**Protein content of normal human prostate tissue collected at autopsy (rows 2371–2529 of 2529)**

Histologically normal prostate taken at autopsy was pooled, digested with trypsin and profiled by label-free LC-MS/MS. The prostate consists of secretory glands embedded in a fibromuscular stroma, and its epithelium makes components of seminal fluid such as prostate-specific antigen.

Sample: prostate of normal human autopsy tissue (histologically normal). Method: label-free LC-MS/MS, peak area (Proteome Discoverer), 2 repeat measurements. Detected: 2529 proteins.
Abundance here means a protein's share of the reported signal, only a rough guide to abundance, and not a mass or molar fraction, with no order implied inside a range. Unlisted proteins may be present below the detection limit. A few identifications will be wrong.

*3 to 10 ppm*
* ABI1 Abl interactor 1
* ABI2 Abl interactor 2
* ACP2 Lysosomal acid phosphatase
* ADGRA2 Adhesion G protein-coupled receptor A2
* ADSS2 Adenylosuccinate synthetase isozyme 2
* AP5Z1 AP-5 complex subunit zeta-1
* APPL2 DCC-interacting protein 13-beta
* ATL2 Atlastin-2
* CAPRIN1 Caprin-1
* CBFB Core-binding factor subunit beta
* CLPTM1L Lipid scramblase CLPTM1L
* CORO7 Coronin-7
* CROCC Rootletin
* CSDE1 Cold shock domain-containing protein E1
* CSTF2 Cleavage stimulation factor subunit 2
* DIAPH1 Protein diaphanous homolog 1
* DIDO1 Death-inducer obliterator 1
* EIF2B3 Translation initiation factor eIF2B subunit gamma
* ENY2 Transcription and mRNA export factor ENY2
* EOGT EGF domain-specific O-linked N-acetylglucosamine transferase
* EPS15 Epidermal growth factor receptor substrate 15
* EXOC3L4 Exocyst complex component 3-like protein 4
* EXOC4 Exocyst complex component 4
* EXOC7 Exocyst complex component 7
* F8 Coagulation factor VIII
* FAHD2A Oxaloacetate tautomerase FAHD2A, mitochondrial
* FAM3B Protein FAM3B
* FN3KRP Ketosamine-3-kinase
* GALE UDP-glucose 4-epimerase
* GCA Grancalcin
* GCC2 GRIP and coiled-coil domain-containing protein 2
* GCN1 Stalled ribosome sensor GCN1
* GOLT1B Vesicle transport protein GOT1B
* GPR89A Golgi pH regulator A
* H6PD GDH/6PGL endoplasmic bifunctional protein
* IDE Insulin-degrading enzyme
* IGFBP2 Insulin-like growth factor-binding protein 2
* IGHV4-59 Immunoglobulin heavy variable 4-59
* INPP4A Inositol polyphosphate-4-phosphatase type I A
* INPP4B Inositol polyphosphate 4-phosphatase type II
* ITIH3 Inter-alpha-trypsin inhibitor heavy chain H3
* LBR Delta(14)-sterol reductase LBR
* LRATD2 Protein LRATD2
* LSM7 U6 snRNA-associated Sm-like protein LSm7
* LTBP2 Latent-transforming growth factor beta-binding protein 2
* MEAK7 MTOR-associated protein MEAK7
* MIA3 Transport and Golgi organization protein 1 homolog
* MRPS27 Small ribosomal subunit protein mS27
* NASP Nuclear autoantigenic sperm protein
* PACSIN3 Protein kinase C and casein kinase substrate in neurons protein 3
* PPM1G Protein phosphatase 1G
* PRKCD Protein kinase C delta type
* PTRHD1 Putative peptidyl-tRNA hydrolase PTRHD1
* RAB6D Ras-related protein Rab-6D
* RASIP1 Ras-interacting protein 1
* RPS29 Small ribosomal subunit protein uS14
* RTRAF RNA transcription, translation and transport factor protein
* SBF1 Myotubularin-related protein 5
* SBSPON Somatomedin-B and thrombospondin type-1 domain-containing protein
* SELENOP Selenoprotein P
* SIL1 Nucleotide exchange factor SIL1
* SRM Spermidine synthase
* STK26 Serine/threonine-protein kinase 26
* TBC1D10B TBC1 domain family member 10B
* TBC1D9B TBC1 domain family member 9B
* TBR1 T-box brain protein 1
* TMED5 Transmembrane emp24 domain-containing protein 5
* TNIP2 TNFAIP3-interacting protein 2
* TP53BP1 TP53-binding protein 1
* TRAPPC5 Trafficking protein particle complex subunit 5
* TTC39A Tetratricopeptide repeat protein 39A
* TTLL12 Tubulin--tyrosine ligase-like protein 12
* TXNDC12 Thioredoxin domain-containing protein 12
* USP39 Ubiquitin carboxyl-terminal hydrolase 39
* UXT Protein UXT
* YKT6 Synaptobrevin homolog YKT6
* ZC3H4 Zinc finger CCCH domain-containing protein 4

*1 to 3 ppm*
* ABRAXAS2 BRISC complex subunit Abraxas 2
* ACIN1 Apoptotic chromatin condensation inducer in the nucleus
* ADA Adenosine deaminase
* ADGRB3 Adhesion G protein-coupled receptor B3
* ASPSCR1 Tether containing UBX domain for GLUT4
* ATP13A1 Endoplasmic reticulum transmembrane helix translocase
* AUH Methylglutaconyl-CoA hydratase, mitochondrial
* BUD31 Protein BUD31 homolog
* CCDC22 Coiled-coil domain-containing protein 22
* CEP290 Centrosomal protein of 290 kDa
* CHMP7 Charged multivesicular body protein 7
* CLIC5 Chloride intracellular channel protein 5
* CLIC6 Chloride intracellular channel protein 6
* COG1 Conserved oligomeric Golgi complex subunit 1
* COG5 Conserved oligomeric Golgi complex subunit 5
* COPS5 COP9 signalosome complex subunit 5
* COQ7 NADPH-dependent 3-demethoxyubiquinone 3-hydroxylase, mitochondrial
* CYSTM1 Cysteine-rich and transmembrane domain-containing protein 1
* DIP2A Disco-interacting protein 2 homolog A
* DIP2C Disco-interacting protein 2 homolog C
* DNAH11 Dynein axonemal heavy chain 11
* EIF2AK2 Interferon-induced, double-stranded RNA-activated protein kinase
* ELP3 Elongator complex protein 3
* ENG Endoglin
* FKBP8 Peptidyl-prolyl cis-trans isomerase FKBP8
* FLYWCH2 FLYWCH family member 2
* FRMPD1 FERM and PDZ domain-containing protein 1
* FUBP3 Far upstream element-binding protein 3
* GGA1 ADP-ribosylation factor-binding protein GGA1
* GUCY1A1 Guanylate cyclase soluble subunit alpha-1
* GUCY1B1 Guanylate cyclase soluble subunit beta-1
* HECTD3 E3 ubiquitin-protein ligase HECTD3
* HLA-DQA2 HLA class II histocompatibility antigen, DQ alpha 2 chain
* HM13 Signal peptide peptidase
* HMBS Porphobilinogen deaminase
* IPO4 Importin-4
* LZTS3 Leucine zipper putative tumor suppressor 3
* MAN2A1 Alpha-mannosidase 2
* MRPL12 Large ribosomal subunit protein bL12m
* MTPAP Poly(A) RNA polymerase, mitochondrial
* MTREX Exosome RNA helicase MTR4
* MYO5B Unconventional myosin-Vb
* NEO1 Neogenin
* NOLC1 Nucleolar and coiled-body phosphoprotein 1
* NUBP1 Cytosolic Fe-S cluster assembly factor NUBP1
* OAT Ornithine aminotransferase, mitochondrial
* PANK4 4'-phosphopantetheine phosphatase
* PLCB3 1-phosphatidylinositol 4,5-bisphosphate phosphodiesterase beta-3
* PLEKHO2 Pleckstrin homology domain-containing family O member 2
* PPP6R3 Serine/threonine-protein phosphatase 6 regulatory subunit 3
* PTPRD Receptor-type tyrosine-protein phosphatase delta
* RP2 Protein XRP2
* SACM1L Phosphatidylinositol-3-phosphatase SAC1
* SCRN3 Secernin-3
* SEC11A Signal peptidase complex catalytic subunit SEC11A
* SPARCL1 SPARC-like protein 1
* SRP72 Signal recognition particle subunit SRP72
* TBC1D13 TBC1 domain family member 13
* TBCB Tubulin-folding cofactor B
* TMEM245 Transmembrane protein 245
* TMOD1 Tropomodulin-1
* TRIOBP TRIO and F-actin-binding protein
* UBXN1 UBX domain-containing protein 1
* UBXN7 UBX domain-containing protein 7
* UMPS Uridine 5'-monophosphate synthase
* UQCC1 Ubiquinol-cytochrome c reductase complex assembly factor 1
* USP15 Ubiquitin carboxyl-terminal hydrolase 15
* VPS37B Vacuolar protein sorting-associated protein 37B
* WASHC1 WASH complex subunit 1
* WFS1 Wolframin
* ZNF579 Zinc finger protein 579

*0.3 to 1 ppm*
* APOL2 Apolipoprotein L2
* AR Androgen receptor
* DDX47 Probable ATP-dependent RNA helicase DDX47
* GALNT2 Polypeptide N-acetylgalactosaminyltransferase 2
* HMGN1 Non-histone chromosomal protein HMG-14
* MBNL1 Muscleblind-like protein 1
* NUP188 Nucleoporin NUP188
* P3H1 Prolyl 3-hydroxylase 1
* SHBG Sex hormone-binding globulin
* SKIC2 Superkiller complex protein 2
* ZNF185 Zinc finger protein 185